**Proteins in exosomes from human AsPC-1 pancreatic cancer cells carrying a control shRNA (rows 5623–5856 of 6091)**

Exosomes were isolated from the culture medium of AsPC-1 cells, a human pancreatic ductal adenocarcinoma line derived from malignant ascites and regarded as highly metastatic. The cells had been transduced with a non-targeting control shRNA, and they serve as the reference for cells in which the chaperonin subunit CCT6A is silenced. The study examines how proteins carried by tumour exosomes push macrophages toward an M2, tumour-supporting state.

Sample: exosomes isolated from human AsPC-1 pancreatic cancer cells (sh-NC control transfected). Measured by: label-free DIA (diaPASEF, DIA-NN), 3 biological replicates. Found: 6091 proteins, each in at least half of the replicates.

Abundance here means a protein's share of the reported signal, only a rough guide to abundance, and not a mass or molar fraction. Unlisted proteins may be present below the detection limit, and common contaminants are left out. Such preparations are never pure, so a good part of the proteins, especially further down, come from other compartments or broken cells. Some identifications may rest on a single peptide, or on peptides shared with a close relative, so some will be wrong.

| rank | gene name | description | abundance (ppm) | seen in |
| --- | --- | --- | --- | --- |
| 5623 | DDRGK1 | DDRGK domain-containing protein 1 | 7.8 | 2/3 |
| 5624 | ARMCX3 | Armadillo repeat-containing X-linked protein 3 | 7.8 | 2/3 |
| 5625 | ANKMY2 | Ankyrin repeat and MYND domain-containing protein 2 | 7.8 | 2/3 |
| 5626 | SIAE | Sialate O-acetylesterase | 7.8 | 2/3 |
| 5627 | SMG5 | Nonsense-mediated mRNA decay factor SMG5 | 7.8 | 3/3 |
| 5628 | ZCRB1 | Zinc finger CCHC-type and RNA-binding motif-containing protein 1 | 7.8 | 3/3 |
| 5629 | MPRIP | Myosin phosphatase Rho-interacting protein | 7.8 | 2/3 |
| 5630 | GLYCTK | Glycerate kinase | 7.8 | 3/3 |
| 5631 | KDELR3 | ER lumen protein-retaining receptor 3 | 7.8 | 2/3 |
| 5632 | AMOTL1 | Angiomotin-like protein 1 | 7.7 | 3/3 |
| 5633 | SPNS1 | Protein spinster homolog 1 | 7.7 | 2/3 |
| 5634 | ZFP36L2 | mRNA decay activator protein ZFP36L2 | 7.7 | 3/3 |
| 5635 | TTC5 | Tetratricopeptide repeat protein 5 | 7.7 | 3/3 |
| 5636 | HAUS6 | HAUS augmin-like complex subunit 6 | 7.7 | 3/3 |
| 5637 | USP45 | Ubiquitin carboxyl-terminal hydrolase 45 | 7.7 | 3/3 |
| 5638 | C1orf50 | Uncharacterized protein C1orf50 | 7.7 | 3/3 |
| 5639 | RHOT2 | Mitochondrial Rho GTPase 2 | 7.7 | 2/3 |
| 5640 | GSDME | Gasdermin-E | 7.7 | 3/3 |
| 5641 | HERPUD2 | Homocysteine-responsive endoplasmic reticulum-resident ubiquitin-like domain member 2 protein | 7.7 | 2/3 |
| 5642 | NT5DC1 | 5'-nucleotidase domain-containing protein 1 | 7.7 | 3/3 |
| 5643 | TUBGCP4 | Gamma-tubulin complex component 4 | 7.6 | 3/3 |
| 5644 | MALT1 | Mucosa-associated lymphoid tissue lymphoma translocation protein 1 | 7.6 | 3/3 |
| 5645 | CCPG1 | Cell cycle progression protein 1 | 7.6 | 2/3 |
| 5646 | COL11A1 | Collagen alpha-1(XI) chain | 7.6 | 3/3 |
| 5647 | GPAT3 | Glycerol-3-phosphate acyltransferase 3 | 7.6 | 2/3 |
| 5648 | MRPS2 | Small ribosomal subunit protein uS2m | 7.6 | 2/3 |
| 5649 | CALHM2 | Calcium homeostasis modulator protein 2 | 7.6 | 3/3 |
| 5650 | SLC27A2 | Long-chain fatty acid transport protein 2 | 7.6 | 2/3 |
| 5651 | GCC1 | GRIP and coiled-coil domain-containing protein 1 | 7.6 | 2/3 |
| 5652 | RARS2 | Probable arginine--tRNA ligase, mitochondrial | 7.6 | 3/3 |
| 5653 | SYNRG | Synergin gamma | 7.6 | 3/3 |
| 5654 | TNFRSF12A | Tumor necrosis factor receptor superfamily member 12A | 7.6 | 3/3 |
| 5655 | MAFG | Transcription factor MafG | 7.5 | 3/3 |
| 5656 | MGAT4B | Alpha-1,3-mannosyl-glycoprotein 4-beta-N-acetylglucosaminyltransferase B | 7.5 | 2/3 |
| 5657 | POF1B | Protein POF1B | 7.5 | 2/3 |
| 5658 | SP3 | Transcription factor Sp3 | 7.5 | 3/3 |
| 5659 | XPC | DNA repair protein complementing XP-C cells | 7.5 | 3/3 |
| 5660 | REEP6 | Receptor expression-enhancing protein 6 | 7.5 | 3/3 |
| 5661 | CFAP36 | Cilia- and flagella-associated protein 36 | 7.5 | 3/3 |
| 5662 | RUNX2 | Runt-related transcription factor 2 | 7.5 | 3/3 |
| 5663 | PFKFB4 | 6-phosphofructo-2-kinase/fructose-2,6-bisphosphatase 4 | 7.5 | 3/3 |
| 5664 | POGLUT2 | Protein O-glucosyltransferase 2 | 7.4 | 3/3 |
| 5665 | MFSD6 | Major facilitator superfamily domain-containing protein 6 | 7.4 | 3/3 |
| 5666 | SPPL2B | Signal peptide peptidase-like 2B | 7.4 | 2/3 |
| 5667 | DENND11 | DENN domain-containing protein 11 | 7.4 | 2/3 |
| 5668 | MRPL55 | Large ribosomal subunit protein mL55 | 7.4 | 3/3 |
| 5669 | CCDC91 | Coiled-coil domain-containing protein 91 | 7.4 | 3/3 |
| 5670 | RAPGEF2 | Rap guanine nucleotide exchange factor 2 | 7.4 | 2/3 |
| 5671 | TLE5 | TLE family member 5 | 7.4 | 3/3 |
| 5672 | TNXB | Tenascin-X | 7.4 | 2/3 |
| 5673 | KGD4 | Alpha-ketoglutarate dehydrogenase component 4 | 7.4 | 2/3 |
| 5674 | EPB41L5 | Band 4.1-like protein 5 | 7.4 | 3/3 |
| 5675 | MRPS35 | Small ribosomal subunit protein mS35 | 7.3 | 3/3 |
| 5676 | ZSWIM8 | Zinc finger SWIM domain-containing protein 8 | 7.3 | 3/3 |
| 5677 | TBP | TATA-box-binding protein | 7.3 | 2/3 |
| 5678 | RBM19 | Probable RNA-binding protein 19 | 7.3 | 3/3 |
| 5679 | DTX2 | Probable E3 ubiquitin-protein ligase DTX2 | 7.3 | 3/3 |
| 5680 | ZBTB7B | Zinc finger and BTB domain-containing protein 7B | 7.3 | 3/3 |
| 5681 | DMXL2 | DmX-like protein 2 | 7.3 | 3/3 |
| 5682 | ANKRD46 | Ankyrin repeat domain-containing protein 46 | 7.3 | 3/3 |
| 5683 | RABAC1 | Prenylated Rab acceptor protein 1 | 7.3 | 2/3 |
| 5684 | DGKB | Diacylglycerol kinase beta | 7.3 | 2/3 |
| 5685 | STIM2 | Stromal interaction molecule 2 | 7.3 | 2/3 |
| 5686 | IBTK | Inhibitor of Bruton tyrosine kinase | 7.3 | 2/3 |
| 5687 | HACD3 | Very-long-chain (3R)-3-hydroxyacyl-CoA dehydratase 3 | 7.3 | 3/3 |
| 5688 | B4GALT3 | Beta-1,4-galactosyltransferase 3 | 7.3 | 2/3 |
| 5689 | SENP8 | Sentrin-specific protease 8 | 7.2 | 3/3 |
| 5690 | PEX14 | Peroxisomal membrane protein PEX14 | 7.2 | 2/3 |
| 5691 | WDR41 | WD repeat-containing protein 41 | 7.2 | 2/3 |
| 5692 | NEGR1 | Neuronal growth regulator 1 | 7.2 | 2/3 |
| 5693 | ADGRL1 | Adhesion G protein-coupled receptor L1 | 7.2 | 2/3 |
| 5694 | KYAT3 | Kynurenine--oxoglutarate transaminase 3 | 7.2 | 2/3 |
| 5695 | GPSM1 | G-protein-signaling modulator 1 | 7.2 | 2/3 |
| 5696 | TAF2 | Transcription initiation factor TFIID subunit 2 | 7.2 | 3/3 |
| 5697 | DNAJB12 | DnaJ homolog subfamily B member 12 | 7.2 | 2/3 |
| 5698 | UROC1 | Urocanate hydratase | 7.2 | 2/3 |
| 5699 | FYCO1 | FYVE and coiled-coil domain-containing protein 1 | 7.2 | 2/3 |
| 5700 | FASTKD2 | FAST kinase domain-containing protein 2, mitochondrial | 7.1 | 2/3 |
| 5701 | APOOL | MICOS complex subunit MIC27 | 7.1 | 2/3 |
| 5702 | MRPL53 | Large ribosomal subunit protein mL53 | 7.1 | 2/3 |
| 5703 | CLEC16A | Protein CLEC16A | 7.1 | 3/3 |
| 5704 | HSD17B7 | 3-keto-steroid reductase/17-beta-hydroxysteroid dehydrogenase 7 | 7.1 | 2/3 |
| 5705 | TPST2 | Protein-tyrosine sulfotransferase 2 | 7.1 | 2/3 |
| 5706 | MAP1B | Microtubule-associated protein 1B | 7.1 | 2/3 |
| 5707 | RAP1GAP2 | RAP1 GTPase activating protein 2 | 7.1 | 3/3 |
| 5708 | SAAL1 | Protein SAAL1 | 7.1 | 3/3 |
| 5709 | ACAD10 | Acyl-CoA dehydrogenase family member 10 | 7.1 | 2/3 |
| 5710 | KALRN | Kalirin | 7.1 | 2/3 |
| 5711 | DCN | Decorin | 7 | 2/3 |
| 5712 | IFT46 | Intraflagellar transport protein 46 homolog | 7 | 3/3 |
| 5713 | TDO2 | Tryptophan 2,3-dioxygenase | 7 | 2/3 |
| 5714 | DEFA4 | Defensin alpha 4 | 7 | 3/3 |
| 5715 | IGSF3 | Immunoglobulin superfamily member 3 | 7 | 2/3 |
| 5716 | DEGS1 | Sphingolipid delta(4)-desaturase DES1 | 7 | 2/3 |
| 5717 | DUS1L | tRNA-dihydrouridine(16/17) synthase [NAD(P)(+)]-like | 7 | 3/3 |
| 5718 | SEC11A | Signal peptidase complex catalytic subunit SEC11A | 7 | 3/3 |
| 5719 | KIAA0040 | Uncharacterized protein KIAA0040 | 7 | 2/3 |
| 5720 | WDR73 | Integrator complex assembly factor WDR73 | 6.9 | 2/3 |
| 5721 | TIMMDC1 | Complex I assembly factor TIMMDC1, mitochondrial | 6.9 | 3/3 |
| 5722 | GDE1 | Glycerophosphodiester phosphodiesterase 1 | 6.9 | 2/3 |
| 5723 | ZC3HAV1L | Zinc finger CCCH-type antiviral protein 1-like | 6.8 | 3/3 |
| 5724 | TRIM27 | Zinc finger protein RFP | 6.8 | 2/3 |
| 5725 | PIN4 | Peptidyl-prolyl cis-trans isomerase NIMA-interacting 4 | 6.8 | 3/3 |
| 5726 | PCSK5 | Proprotein convertase subtilisin/kexin type 5 | 6.8 | 2/3 |
| 5727 | INTS5 | Integrator complex subunit 5 | 6.8 | 2/3 |
| 5728 | LOXHD1 | Lipoxygenase homology domain-containing protein 1 | 6.8 | 2/3 |
| 5729 | PLCG1 | 1-phosphatidylinositol 4,5-bisphosphate phosphodiesterase gamma-1 | 6.8 | 3/3 |
| 5730 | SSNA1 | Microtubule nucleation factor SSNA1 | 6.8 | 3/3 |
| 5731 | DOCK6 | Dedicator of cytokinesis protein 6 | 6.8 | 3/3 |
| 5732 | IRF3 | Interferon regulatory factor 3 | 6.7 | 2/3 |
| 5733 | CLN3 | Battenin | 6.7 | 3/3 |
| 5734 | ACADL | Long-chain specific acyl-CoA dehydrogenase, mitochondrial | 6.7 | 3/3 |
| 5735 | PPFIBP2 | Liprin-beta-2 | 6.7 | 2/3 |
| 5736 | BRD7 | Bromodomain-containing protein 7 | 6.7 | 2/3 |
| 5737 | GEMIN2 | Gem-associated protein 2 | 6.7 | 2/3 |
| 5738 | DPY19L1 | Dpy-19 like C-mannosyltransferase 1 | 6.7 | 2/3 |
| 5739 | FUOM | Fucose mutarotase | 6.7 | 3/3 |
| 5740 | KRTCAP2 | Dolichyl-diphosphooligosaccharide--protein glycosyltransferase subunit KCP2 | 6.7 | 3/3 |
| 5741 | EMC7 | Endoplasmic reticulum membrane protein complex subunit 7 | 6.7 | 3/3 |
| 5742 | DIABLO | Diablo IAP-binding mitochondrial protein | 6.7 | 3/3 |
| 5743 | TRIM24 | Transcription intermediary factor 1-alpha | 6.7 | 3/3 |
| 5744 | GALNT12 | Polypeptide N-acetylgalactosaminyltransferase 12 | 6.7 | 2/3 |
| 5745 | EPHB4 | Ephrin type-B receptor 4 | 6.7 | 2/3 |
| 5746 | MPC2 | Mitochondrial pyruvate carrier 2 | 6.7 | 2/3 |
| 5747 | FHL2 | Four and a half LIM domains protein 2 | 6.7 | 2/3 |
| 5748 | NCAPG2 | Condensin-2 complex subunit G2 | 6.6 | 3/3 |
| 5749 | MRPL23 | Large ribosomal subunit protein uL23m | 6.6 | 2/3 |
| 5750 | MEF2A | Myocyte-specific enhancer factor 2A | 6.6 | 3/3 |
| 5751 | MIDEAS | Mitotic deacetylase-associated SANT domain protein | 6.6 | 3/3 |
| 5752 | DPM3 | Dolichol-phosphate mannosyltransferase subunit 3 | 6.6 | 2/3 |
| 5753 | STEEP1 | STING ER exit protein | 6.6 | 2/3 |
| 5754 | SPG7 | Mitochondrial inner membrane m-AAA protease component paraplegin | 6.6 | 2/3 |
| 5755 | ERC1 | ELKS/Rab6-interacting/CAST family member 1 | 6.6 | 3/3 |
| 5756 | EMP3 | Epithelial membrane protein 3 | 6.6 | 3/3 |
| 5757 | TAF4 | Transcription initiation factor TFIID subunit 4 | 6.6 | 3/3 |
| 5758 | HAUS5 | HAUS augmin-like complex subunit 5 | 6.6 | 2/3 |
| 5759 | TIMM23 | Mitochondrial import inner membrane translocase subunit Tim23 | 6.6 | 2/3 |
| 5760 | PI16 | Peptidase inhibitor 16 | 6.6 | 3/3 |
| 5761 | ATG101 | Autophagy-related protein 101 | 6.5 | 2/3 |
| 5762 | GLE1 | mRNA export factor GLE1 | 6.5 | 2/3 |
| 5763 | RAB11FIP5 | Rab11 family-interacting protein 5 | 6.5 | 3/3 |
| 5764 | PREPL | Prolyl endopeptidase-like | 6.5 | 3/3 |
| 5765 | OXA1L | Mitochondrial inner membrane protein OXA1L | 6.5 | 2/3 |
| 5766 | RAPGEF6 | Rap guanine nucleotide exchange factor 6 | 6.5 | 2/3 |
| 5767 | MYCT1 | Myc target protein 1 | 6.5 | 2/3 |
| 5768 | SH3BP5L | SH3 domain-binding protein 5-like | 6.5 | 3/3 |
| 5769 | TSPAN13 | Tetraspanin-13 | 6.5 | 2/3 |
| 5770 | CEP85 | Centrosomal protein of 85 kDa | 6.5 | 3/3 |
| 5771 | NACC1 | Nucleus accumbens-associated protein 1 | 6.4 | 2/3 |
| 5772 | MED28 | Mediator of RNA polymerase II transcription subunit 28 | 6.4 | 2/3 |
| 5773 | PIGG | GPI ethanolamine phosphate transferase 2, catalytic subunit | 6.4 | 2/3 |
| 5774 | KCNN2 | Small conductance calcium-activated potassium channel protein 2 | 6.4 | 3/3 |
| 5775 | NUDCD3 | NudC domain-containing protein 3 | 6.4 | 2/3 |
| 5776 | PISD | Phosphatidylserine decarboxylase proenzyme, mitochondrial | 6.4 | 3/3 |
| 5777 | EHMT2 | Histone-lysine N-methyltransferase EHMT2 | 6.4 | 3/3 |
| 5778 | MRPL20 | Large ribosomal subunit protein bL20m | 6.4 | 3/3 |
| 5779 | TRMT11 | tRNA (guanine(10)-N(2))-methyltransferase TRMT11 | 6.4 | 2/3 |
| 5780 | ING2 | Inhibitor of growth protein 2 | 6.4 | 2/3 |
| 5781 | NDUFB7 | NADH dehydrogenase [ubiquinone] 1 beta subcomplex subunit 7 | 6.4 | 2/3 |
| 5782 | DCTPP1 | dCTP pyrophosphatase 1 | 6.3 | 2/3 |
| 5783 | SENP3 | Sentrin-specific protease 3 | 6.3 | 3/3 |
| 5784 | IRF2BP1 | Interferon regulatory factor 2-binding protein 1 | 6.3 | 2/3 |
| 5785 | CENPB | Major centromere autoantigen B | 6.3 | 2/3 |
| 5786 | GPAT4 | Glycerol-3-phosphate acyltransferase 4 | 6.3 | 2/3 |
| 5787 | TTC9C | Tetratricopeptide repeat protein 9C | 6.3 | 3/3 |
| 5788 | CCDC126 | Coiled-coil domain-containing protein 126 | 6.2 | 3/3 |
| 5789 | FBXO38 | F-box only protein 38 | 6.2 | 3/3 |
| 5790 | ERAL1 | GTPase Era, mitochondrial | 6.2 | 2/3 |
| 5791 | CYP20A1 | Cytochrome P450 20A1 | 6.2 | 2/3 |
| 5792 | SIPA1L3 | Signal-induced proliferation-associated 1-like protein 3 | 6.2 | 2/3 |
| 5793 | MRPL47 | Large ribosomal subunit protein uL29m | 6.2 | 2/3 |
| 5794 | ISOC2 | Isochorismatase domain-containing protein 2 | 6.1 | 2/3 |
| 5795 | GTF2A2 | Transcription initiation factor IIA subunit 2 | 6.1 | 2/3 |
| 5796 | HMGCR | 3-hydroxy-3-methylglutaryl-coenzyme A reductase | 6.1 | 2/3 |
| 5797 | NFS1 | Cysteine desulfurase | 6.1 | 2/3 |
| 5798 | PCF11 | Pre-mRNA cleavage complex 2 protein Pcf11 | 6.1 | 3/3 |
| 5799 | MRPL14 | Large ribosomal subunit protein uL14m | 6.1 | 3/3 |
| 5800 | PALD1 | Paladin | 6.1 | 2/3 |
| 5801 | RNF167 | E3 ubiquitin-protein ligase RNF167 | 6.1 | 3/3 |
| 5802 | RPL3L | Ribosomal protein uL3-like | 6.1 | 3/3 |
| 5803 | SUMF1 | Formylglycine-generating enzyme | 6.1 | 2/3 |
| 5804 | MRPL16 | Large ribosomal subunit protein uL16m | 6 | 2/3 |
| 5805 | BRI3BP | BRI3-binding protein | 6 | 2/3 |
| 5806 | CCNB2 | G2/mitotic-specific cyclin-B2 | 6 | 3/3 |
| 5807 | SPCS1 | Signal peptidase complex subunit 1 | 6 | 2/3 |
| 5808 | RAB39A | Ras-related protein Rab-39A | 6 | 2/3 |
| 5809 | GPX7 | Glutathione peroxidase 7 | 6 | 3/3 |
| 5810 | MYH14 | Myosin-14 | 6 | 2/3 |
| 5811 | TMC8 | Transmembrane channel-like protein 8 | 6 | 2/3 |
| 5812 | MRPL48 | Large ribosomal subunit protein mL48 | 6 | 3/3 |
| 5813 | ENPP2 | Autotaxin | 6 | 2/3 |
| 5814 | RCHY1 | RING finger and CHY zinc finger domain-containing protein 1 | 5.9 | 3/3 |
| 5815 | PDE4DIP | Phosphodiesterase 4D interacting protein | 5.9 | 3/3 |
| 5816 | COX7C | Cytochrome c oxidase subunit 7C, mitochondrial | 5.9 | 3/3 |
| 5817 | CARD8 | Caspase recruitment domain-containing protein 8 | 5.9 | 3/3 |
| 5818 | SPATA13 | Spermatogenesis-associated protein 13 | 5.9 | 3/3 |
| 5819 | GREM1 | Gremlin-1 | 5.9 | 3/3 |
| 5820 | ORMDL2 | ORM1-like protein 2 | 5.9 | 2/3 |
| 5821 | SERPINI1 | Neuroserpin | 5.8 | 2/3 |
| 5822 | MARF1 | Meiosis regulator and mRNA stability factor 1 | 5.8 | 3/3 |
| 5823 | MYL6B | Myosin light chain 6B | 5.8 | 3/3 |
| 5824 | AAGAB | Alpha- and gamma-adaptin-binding protein p34 | 5.8 | 2/3 |
| 5825 | ADO | 2-aminoethanethiol dioxygenase | 5.8 | 3/3 |
| 5826 | PFN2 | Profilin-2 | 5.8 | 2/3 |
| 5827 | ST3GAL2 | CMP-N-acetylneuraminate-beta-galactosamide-alpha-2,3-sialyltransferase 2 | 5.8 | 2/3 |
| 5828 | CBR3 | Carbonyl reductase [NADPH] 3 | 5.8 | 2/3 |
| 5829 | SYTL4 | Synaptotagmin-like protein 4 | 5.8 | 2/3 |
| 5830 | DCBLD2 | Discoidin, CUB and LCCL domain-containing protein 2 | 5.8 | 3/3 |
| 5831 | MFAP2 | Microfibrillar-associated protein 2 | 5.8 | 3/3 |
| 5832 | CEMIP | Cell migration-inducing and hyaluronan-binding protein | 5.7 | 2/3 |
| 5833 | DAPK1 | Death-associated protein kinase 1 | 5.7 | 2/3 |
| 5834 | SMARCAD1 | SWI/SNF-related matrix-associated actin-dependent regulator of chromatin subfamily A containing DEAD/H box 1 | 5.7 | 2/3 |
| 5835 | LRRC14 | Leucine-rich repeat-containing protein 14 | 5.7 | 2/3 |
| 5836 | OGFRL1 | Opioid growth factor receptor-like protein 1 | 5.7 | 2/3 |
| 5837 | SEC14L2 | SEC14-like protein 2 | 5.7 | 2/3 |
| 5838 | AKAP17A | A-kinase anchor protein 17A | 5.7 | 2/3 |
| 5839 | CAMK1D | Calcium/calmodulin-dependent protein kinase type 1D | 5.7 | 3/3 |
| 5840 | PDE6D | Retinal rod rhodopsin-sensitive cGMP 3',5'-cyclic phosphodiesterase subunit delta | 5.7 | 2/3 |
| 5841 | FANCG | Fanconi anemia group G protein | 5.7 | 2/3 |
| 5842 | IGF1R | Insulin-like growth factor 1 receptor | 5.7 | 3/3 |
| 5843 | OTULINL | Inactive ubiquitin thioesterase OTULINL | 5.7 | 2/3 |
| 5844 | SARS2 | Serine--tRNA ligase, mitochondrial | 5.7 | 2/3 |
| 5845 | EBP | 3-beta-hydroxysteroid-Delta(8),Delta(7)-isomerase | 5.7 | 3/3 |
| 5846 | C1GALT1 | Glycoprotein-N-acetylgalactosamine 3-beta-galactosyltransferase 1 | 5.7 | 3/3 |
| 5847 | ECD | Protein ecdysoneless homolog | 5.7 | 2/3 |
| 5848 | PKDREJ | Polycystin family receptor for egg jelly | 5.6 | 2/3 |
| 5849 | RINT1 | RAD50-interacting protein 1 | 5.6 | 2/3 |
| 5850 | CCNK | Cyclin-K | 5.6 | 2/3 |
| 5851 | H2AC4 | Histone H2A type 1-B/E | 5.6 | 3/3 |
| 5852 | RNF121 | E3 ubiquitin ligase RNF121 | 5.6 | 2/3 |
| 5853 | ECT2 | Protein ECT2 | 5.6 | 3/3 |
| 5854 | F3 | Tissue factor | 5.6 | 2/3 |
| 5855 | CEP131 | Centrosomal protein of 131 kDa | 5.6 | 2/3 |
| 5856 | NEO1 | Neogenin | 5.5 | 2/3 |